# STT3B, STT3B, subunit of the oligosaccharyltransferase complex (catalytic), Equus caballus

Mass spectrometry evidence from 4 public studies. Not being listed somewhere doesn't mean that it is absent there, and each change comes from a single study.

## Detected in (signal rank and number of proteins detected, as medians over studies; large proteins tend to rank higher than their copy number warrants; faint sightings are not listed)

* articular cartilage | no. 800 of 3000 (1 study)
* myofibroblasts | no. 1100 of 3200 (1 study)
* right atrium | no. 2600 of 4800 (1 study)
* right ventricle | no. 2600 of 4600 (1 study)
* left atrium | no. 2600 of 4500 (1 study)
* left ventricle | no. 2600 of 4500 (1 study)
* superficial digital flexor tendon | no. 2700 of 4600 (1 study)
* deep digital flexor tendon | no. 2500 of 3900 (1 study)